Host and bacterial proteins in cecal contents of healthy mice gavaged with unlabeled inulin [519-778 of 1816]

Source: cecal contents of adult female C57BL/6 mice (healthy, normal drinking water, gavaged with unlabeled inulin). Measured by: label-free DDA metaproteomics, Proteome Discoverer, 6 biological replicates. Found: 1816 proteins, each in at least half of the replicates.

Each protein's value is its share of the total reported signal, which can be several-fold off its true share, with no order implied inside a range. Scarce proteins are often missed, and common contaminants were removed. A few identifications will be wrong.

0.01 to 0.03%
gene,protein,organism
A4V02_00225,DNA-binding protein,Muribaculum intestinale
A4V02_00525,Acyl-CoA carboxylase subunit beta,Muribaculum intestinale
A4V02_02455,NAD metabolism ATPase/kinase,Muribaculum intestinale
A4V02_02575,Galactokinase,Muribaculum intestinale
A4V02_02655,Glucokinase,Muribaculum intestinale
A4V02_06780,Methylmalonyl-CoA mutase,Muribaculum intestinale
A4V02_07580,Glutamine synthetase type III,Muribaculum intestinale
A4V02_07635,SusC/RagA family TonB-linked outer membrane protein,Muribaculum intestinale
A4V02_10360,Fumarate hydratase class I,Muribaculum intestinale
A4V02_10485,50S ribosomal protein L10,Muribaculum intestinale
Acaa2,"3-ketoacyl-CoA thiolase, mitochondrial",Mus musculus
ackA,Acetate kinase,Duncaniella freteri
Aco2,"Aconitate hydratase, mitochondrial",Mus musculus
Acox1,Peroxisomal acyl-coenzyme A oxidase 1,Mus musculus
acpP,Acyl carrier protein,Bacteroides faecichinchillae
Actn4,Alpha-actinin-4,Mus musculus
Ahsg,Alpha-2-HS-glycoprotein,Mus musculus
Aldoa,Fructose-bisphosphate aldolase A,Mus musculus
Amuc_0147,Thioredoxin domain,Akkermansia muciniphila
Amuc_0721,Fructose-bisphosphate aldolase,Akkermansia muciniphila
Amuc_0999,Sigma 54 modulation protein/ribosomal protein S30EA,Akkermansia muciniphila
Amuc_1321,Alkyl hydroperoxide reductase/ Thiol specific antioxidant/ Mal allergen,Akkermansia muciniphila
Amuc_1543,Formate C-acetyltransferase,Akkermansia muciniphila
Amuc_1922,Putative ferredoxin,Akkermansia muciniphila
Amuc_2051,Glutamate dehydrogenase,Akkermansia muciniphila
Amy2a5,Pancreatic alpha-amylase 2a5,Mus musculus
Anxa2,Annexin A2,Mus musculus
Apoa1,Apolipoprotein A-I,Mus musculus
Apoa4,Apolipoprotein A-IV,Mus musculus
Apod,Apolipoprotein D,Mus musculus
Apoh,Beta-2-glycoprotein 1,Mus musculus
Arhgdib,Rho GDP-dissociation inhibitor 2,Mus musculus
Arpc5,Actin-related protein 2/3 complex subunit 5,Mus musculus
Arsb,Arylsulfatase B,Mus musculus
Atp5pd,"ATP synthase peripheral stalk subunit d, mitochondrial",Mus musculus
Atp6v1a,V-type proton ATPase catalytic subunit A,Mus musculus
AUL39_04335,30S ribosomal protein S1,Tractidigestivibacter scatoligenes
BO225_00700,Asp23/Gls24 family envelope stress response protein,Dubosiella newyorkensis
BO225_01190,2-dehydro-3-deoxy-phosphogluconate aldolase,Dubosiella newyorkensis
BO225_01220,Flavodoxin,Dubosiella newyorkensis
BO225_01610,Phosphoribosylformylglycinamidine synthase,Dubosiella newyorkensis
BO225_01740,Seryl-tRNA synthetase,Dubosiella newyorkensis
BO225_01925,M3 family oligoendopeptidase,Dubosiella newyorkensis
BO225_02175,Transketolase,Dubosiella newyorkensis
BO225_03200,DUF3783 domain-containing protein,Dubosiella newyorkensis
BO225_03235,Branched-chain amino acid ABC transporter substrate-binding protein,Dubosiella newyorkensis
BO225_03610,UPF0237 protein BO225_03610,Dubosiella newyorkensis
BO225_03705,Cysteine synthase,Dubosiella newyorkensis
BO225_03810,DSBA domain-containing protein,Dubosiella newyorkensis
BO225_03825,Uncharacterized protein,Dubosiella newyorkensis
BO225_03920,Cell division protein DivIVA,Dubosiella newyorkensis
BO225_03945,SBP_bac_5 domain-containing protein,Dubosiella newyorkensis
BO225_04130,M18 family aminopeptidase,Dubosiella newyorkensis
BO225_04235,Sugar kinase,Dubosiella newyorkensis
BO225_04525,Glutamine synthetase,Dubosiella newyorkensis
BO225_04695,Iron-sulfur cluster carrier protein,Dubosiella newyorkensis
BO225_04750,Asp23/Gls24 family envelope stress response protein,Dubosiella newyorkensis
BO225_05210,Glucose-1-phosphate cytidylyltransferase,Dubosiella newyorkensis
BO225_05685,EDD domain protein,Dubosiella newyorkensis
BO225_06125,Peptidyl-prolyl cis-trans isomerase,Dubosiella newyorkensis
BO225_07965,RNase J family beta-CASP ribonuclease,Dubosiella newyorkensis
BO225_08055,Sugar kinase,Dubosiella newyorkensis
BO225_08460,Dipeptidase,Dubosiella newyorkensis
BO225_08495,Catabolite control protein A,Dubosiella newyorkensis
BO225_08575,Phosphoenolpyruvate carboxykinase (ATP),Dubosiella newyorkensis
BO225_09010,Hydrolase,Dubosiella newyorkensis
BO225_09390,SUF system FeS cluster assembly SufBD core domain-containing protein,Dubosiella newyorkensis
BO225_09765,Branched-chain-amino-acid transaminase,Dubosiella newyorkensis
BO225_09915,Hydrolase,Dubosiella newyorkensis
BO225_10125,6-phospho-beta-glucosidase,Dubosiella newyorkensis
BO225_10280,Aspartyl-tRNA amidotransferase,Dubosiella newyorkensis
BO225_10755,Ferredoxin,Dubosiella newyorkensis
BO225_11360,"Alpha-1,4 glucan phosphorylase",Dubosiella newyorkensis
BO225_11640,Probable transcriptional regulatory protein BO225_11640,Dubosiella newyorkensis
Bpgm,Bisphosphoglycerate mutase,Mus musculus
BT_0216,Putative rubrerythrin,Bacteroides thetaiotaomicron
BT_0347,Transketolase,Bacteroides thetaiotaomicron
BT_0370,Galactokinase,Bacteroides thetaiotaomicron
BT_0418,Outer membrane porin F,Bacteroides thetaiotaomicron
BT_1757,Fructokinase,Bacteroides thetaiotaomicron
BT_2830,DNA-binding protein HU-beta,Bacteroides thetaiotaomicron
BT_3841,FKBP-type peptidyl-prolyl cis-transisomerase (Trigger factor),Bacteroides thetaiotaomicron
BT_3950,Phosphoglucomutase/phosphomannomutase,Bacteroides thetaiotaomicron
BT_4371,Peptidyl-prolyl cis-trans isomerase,Bacteroides thetaiotaomicron
Bub3,Mitotic checkpoint protein BUB3,Mus musculus
C4b,Complement C4-B,Mus musculus
C5,Complement C5,Mus musculus
C8a,Complement component C8 alpha chain,Mus musculus
Ca2,Carbonic anhydrase 2,Mus musculus
Camp,Cathelicidin antimicrobial peptide,Mus musculus
Cap1,Adenylyl cyclase-associated protein 1,Mus musculus
Cd44,CD44 antigen,Mus musculus
Cela2a,Chymotrypsin-like elastase family member 2A,Mus musculus
Cfh,Complement factor H,Mus musculus
Cndp2,Cytosolic non-specific dipeptidase,Mus musculus
Cox4i1,"Cytochrome c oxidase subunit 4 isoform 1, mitochondrial",Mus musculus
Cp,Ceruloplasmin,Mus musculus
Cpa1,Carboxypeptidase A1,Mus musculus
Ctrb1,Chymotrypsinogen B,Mus musculus
Dhx9,ATP-dependent RNA helicase A,Mus musculus
dnaK,Chaperone protein DnaK,Duncaniella freteri
EAE_15120,Formate C-acetyltransferase,Klebsiella aerogenes
Enpp3,Ectonucleotide pyrophosphatase/phosphodiesterase family member 3,Mus musculus
Erp29,Endoplasmic reticulum resident protein 29,Mus musculus
Ethe1,"Persulfide dioxygenase ETHE1, mitochondrial",Mus musculus
EZ315_03515,Transketolase,Duncaniella freteri
EZ315_07390,Integration host factor subunit beta,Duncaniella freteri
EZ315_07780,Succinate dehydrogenase/fumarate reductase iron-sulfur subunit,Duncaniella freteri
EZ315_09485,Sugar kinase,Duncaniella freteri
EZ315_10150,Electron transfer flavoprotein subunit alpha/FixB family protein,Duncaniella freteri
EZ315_10155,Electron transfer flavoprotein beta subunit/FixA family protein,Duncaniella freteri
EZ315_10495,Methylmalonyl-CoA mutase,Duncaniella freteri
EZ315_11085,Fumarate hydratase class I,Duncaniella freteri
fabD,Malonyl CoA-acyl carrier protein transacylase,Muribaculum intestinale
fabD,Malonyl CoA-acyl carrier protein transacylase,Duncaniella freteri
Fabp2,"Fatty acid-binding protein, intestinal",Mus musculus
Fgb,Fibrinogen beta chain,Mus musculus
fhs,Formate--tetrahydrofolate ligase,Dubosiella newyorkensis
Flii,Protein flightless-1 homolog,Mus musculus
Flnb,Filamin-B,Mus musculus
Fn1,Fibronectin,Mus musculus
folD,Bifunctional protein FolD,Dubosiella newyorkensis
frr,Ribosome-recycling factor,Bacteroides finegoldii
G6pdx,Glucose-6-phosphate 1-dehydrogenase X,Mus musculus
Gale,UDP-glucose 4-epimerase,Mus musculus
Gdi2,Rab GDP dissociation inhibitor beta,Mus musculus
Ggt1,Glutathione hydrolase 1 proenzyme,Mus musculus
glyA,Serine hydroxymethyltransferase,Duncaniella freteri
glyA,Serine hydroxymethyltransferase,Enterobacter cloacae
Gmds,"GDP-mannose 4,6 dehydratase",Mus musculus
Gpa33,Cell surface A33 antigen,Mus musculus
groL,60 kDa chaperonin,Parafannyhessea umbonata
groL,60 kDa chaperonin,Thomasclavelia cocleata
groS,10 kDa chaperonin,Akkermansia muciniphila
grpE,Protein GrpE,Dubosiella newyorkensis
H2ac8,Histone H2A type 1-E,Mus musculus
H2az1,Histone H2A.Z,Mus musculus
H2bc7,Histone H2B type 1-F/J/L,Mus musculus
H4c1,Histone H4,Mus musculus
Hadha,"Trifunctional enzyme subunit alpha, mitochondrial",Mus musculus
Hist2h2aa1,Histone H2A type 2-A,Mus musculus
Hmgcs2,"Hydroxymethylglutaryl-CoA synthase, mitochondrial",Mus musculus
Hnrnpk,Heterogeneous nuclear ribonucleoprotein K,Mus musculus
hslO,33 kDa chaperonin,Dubosiella newyorkensis
Hsp90ab1,Heat shock protein HSP 90-beta,Mus musculus
Hsp90b1,Endoplasmin,Mus musculus
Ighm,Immunoglobulin heavy constant mu,Mus musculus
Igkv12-41,Immunoglobulin kappa chain variable 12-41,Mus musculus
Igkv9-120,Immunoglobulin kappa chain variable 9-120,Mus musculus
ilvD,Dihydroxy-acid dehydratase,Erysipelatoclostridium ramosum
Itih2,Inter-alpha-trypsin inhibitor heavy chain H2,Mus musculus
Itih4,"Inter alpha-trypsin inhibitor, heavy chain 4",Mus musculus
Kng1,Kininogen-1,Mus musculus
Leg1,Protein LEG1 homolog,Mus musculus
lon,Lon protease,Dubosiella newyorkensis
Mdh1,"Malate dehydrogenase, cytoplasmic",Mus musculus
Msn,Moesin,Mus musculus
Mug1,Murinoglobulin-1,Mus musculus
nagB,Glucosamine-6-phosphate deaminase,Akkermansia muciniphila
Nme1,Nucleoside diphosphate kinase A,Mus musculus
Nme2,Nucleoside diphosphate kinase B,Mus musculus
ntpA,V-type ATP synthase alpha chain,Olsenella profusa
nusA,Transcription termination/antitermination protein NusA,Dubosiella newyorkensis
nusG,Transcription termination/antitermination protein NusG,Dubosiella newyorkensis
P01634,Ig kappa chain V-V region MOPC 21,Mus musculus
Papss2,Bifunctional 3'-phosphoadenosine 5'-phosphosulfate synthase 2,Mus musculus
pckG,Phosphoenolpyruvate carboxykinase,Akkermansia muciniphila
Pebp1,Phosphatidylethanolamine-binding protein 1,Mus musculus
Pgam1,Phosphoglycerate mutase 1,Mus musculus
Pgd,"6-phosphogluconate dehydrogenase, decarboxylating",Mus musculus
Pglyrp1,Peptidoglycan recognition protein 1,Mus musculus
Pla2g1b,Phospholipase A2,Mus musculus
pnp,Polyribonucleotide nucleotidyltransferase,Akkermansia muciniphila
pnp,Polyribonucleotide nucleotidyltransferase,Muribaculum intestinale
ppdK,"Pyruvate, phosphate dikinase",Olsenella profusa
Prdx1,Peroxiredoxin-1,Mus musculus
Prdx6,Peroxiredoxin-6,Mus musculus
Psme1,Proteasome activator complex subunit 1,Mus musculus
Ptbp3,Polypyrimidine tract-binding protein 3,Mus musculus
Ptpn6,Tyrosine-protein phosphatase non-receptor type 6,Mus musculus
Pts,6-pyruvoyl tetrahydrobiopterin synthase,Mus musculus
purC,Phosphoribosylaminoimidazole-succinocarboxamide synthase,Dubosiella newyorkensis
purD,Phosphoribosylamine--glycine ligase,Dubosiella newyorkensis
Pxn,Paxillin,Mus musculus
Pygl,"Glycogen phosphorylase, liver form",Mus musculus
pyrF,Orotidine 5'-phosphate decarboxylase,Dubosiella newyorkensis
recA,Protein RecA,Dubosiella newyorkensis
Rnh1,Ribonuclease inhibitor,Mus musculus
rplA,50S ribosomal protein L1,Bacteroides faecichinchillae
rplA,50S ribosomal protein L1,Akkermansia muciniphila
rplB,Large ribosomal subunit protein uL2,Bacteroides thetaiotaomicron
rplC,Large ribosomal subunit protein uL3,Akkermansia muciniphila
rplE,50S ribosomal protein L5,Muribaculum intestinale
rplI,50S ribosomal protein L9,Dubosiella newyorkensis
rplI,50S ribosomal protein L9,Duncaniella freteri
rplL,50S ribosomal protein L7/L12,Enterobacter cloacae
rplM,50S ribosomal protein L13,Muribaculum intestinale
rplO,Large ribosomal subunit protein uL15,Akkermansia muciniphila
rplO,50S ribosomal protein L15,Muribaculum intestinale
rplP,50S ribosomal protein L16,Muribaculum intestinale
rplP,50S ribosomal protein L16,Dubosiella newyorkensis
rplR,50S ribosomal protein L18,Muribaculum intestinale
rplR,50S ribosomal protein L18,Duncaniella freteri
rplS,Large ribosomal subunit protein bL19,Akkermansia muciniphila
rplX,50S ribosomal protein L24,Muribaculum intestinale
rpmA,Large ribosomal subunit protein bL27,Akkermansia muciniphila
rpmD,50S ribosomal protein L30,Duncaniella freteri
rpmE2,50S ribosomal protein L31 type B,Bacteroides caecimuris
rpmG,50S ribosomal protein L33,Bacteroides faecichinchillae
rpoA,DNA-directed RNA polymerase subunit alpha,Bacteroides caecimuris
rpoA,DNA-directed RNA polymerase subunit alpha,Muribaculum intestinale
rpoC,DNA-directed RNA polymerase subunit beta',Akkermansia muciniphila
Rps27a,Ubiquitin-ribosomal protein eS31 fusion protein,Mus musculus
rpsB,30S ribosomal protein S2,Bacteroides faecichinchillae
rpsB,30S ribosomal protein S2,Akkermansia muciniphila
rpsC,Small ribosomal subunit protein uS3,Akkermansia muciniphila
rpsD,30S ribosomal protein S4,Duncaniella freteri
rpsE,30S ribosomal protein S5,Akkermansia muciniphila
rpsG,Small ribosomal subunit protein uS7,Akkermansia muciniphila
rpsH,30S ribosomal protein S8,Bacteroides caecimuris
rpsI,30S ribosomal protein S9,Akkermansia muciniphila
rpsJ,Small ribosomal subunit protein uS10,Akkermansia muciniphila
rpsJ,30S ribosomal protein S10,Bacteroides xylanisolvens
rpsJ,30S ribosomal protein S10,Duncaniella freteri
rpsK,30S ribosomal protein S11,Enterobacter cloacae
rpsK,30S ribosomal protein S11,Akkermansia muciniphila
rpsK,30S ribosomal protein S11,Coprobacter secundus
rpsL,30S ribosomal protein S12,Muribaculum intestinale
rpsP,30S ribosomal protein S16,Bacteroides xylanisolvens
SAMN04489758_105109,NifU homolog involved in Fe-S cluster formation,Thomasclavelia cocleata
SAMN04489758_1574,"Pyruvate, phosphate dikinase",Thomasclavelia cocleata
SAMN05216446_0846,NifU homolog involved in Fe-S cluster formation,Parafannyhessea umbonata
SAMN05444349_10129,2-dehydro-3-deoxygluconokinase,Bacteroides faecichinchillae
secA,Protein translocase subunit SecA,Dubosiella newyorkensis
serC,Phosphoserine aminotransferase,Muribaculum intestinale
Serpinf1,Pigment epithelium-derived factor,Mus musculus
Sfn,14-3-3 protein sigma,Mus musculus
Siae,Sialate O-acetylesterase,Mus musculus
sigA,RNA polymerase sigma factor SigA,Dubosiella newyorkensis
Sod2,"Superoxide dismutase [Mn], mitochondrial",Mus musculus
Syncrip,Heterogeneous nuclear ribonucleoprotein Q,Mus musculus
Tff3,Trefoil factor 3,Mus musculus
thrS,Threonine--tRNA ligase,Dubosiella newyorkensis
thrS,Threonine--tRNA ligase,Muribaculum intestinale
tig,Trigger factor,Akkermansia muciniphila
Tpi1,Triosephosphate isomerase,Mus musculus
Tpt1,Translationally-controlled tumor protein,Mus musculus
tsf,Elongation factor Ts,Klebsiella pneumoniae
tsf,Elongation factor Ts,Muribaculum intestinale
Txn,Thioredoxin,Mus musculus
Uba1,Ubiquitin-like modifier-activating enzyme 1,Mus musculus
UUU_15830,Glyceraldehyde-3-phosphate dehydrogenase,Klebsiella pneumoniae
Vcl,Vinculin,Mus musculus
Vdac3,Non-selective voltage-gated ion channel VDAC3,Mus musculus
Vnn1,Pantetheinase,Mus musculus
Ywhab,14-3-3 protein beta/alpha,Mus musculus
Ywhag,14-3-3 protein gamma,Mus musculus
Ywhah,14-3-3 protein eta,Mus musculus
Ywhaq,14-3-3 protein theta,Mus musculus
Ywhaz,14-3-3 protein zeta/delta,Mus musculus